== Serine/threonine-protein kinase fused (fu), Drosophila melanogaster [P23647] ==

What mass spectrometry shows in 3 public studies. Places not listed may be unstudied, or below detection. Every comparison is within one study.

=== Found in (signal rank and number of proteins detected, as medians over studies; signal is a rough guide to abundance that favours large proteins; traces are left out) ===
• S2R+ cells — no. 2500 of 4200 (1 study)

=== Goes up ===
• P. entomophila infection (16 h) vs uninfected — dissected guts of adult female Drosophila melanogaster — quantified only in female 16 h infected (n=5)

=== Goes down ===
• Fl(2)d knockdown vs lacZ control knockdown — Drosophila S2R+ cells — 1.6x (n=4)

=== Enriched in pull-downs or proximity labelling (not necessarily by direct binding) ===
• detour:GFP pull-down vs GFP alone — anti-GFP pull-downs from Drosophila S2 cells vs anti-GFP pull-downs from Drosophila S2 cells expressing GFP — quantified only in detour:GFP (n=3)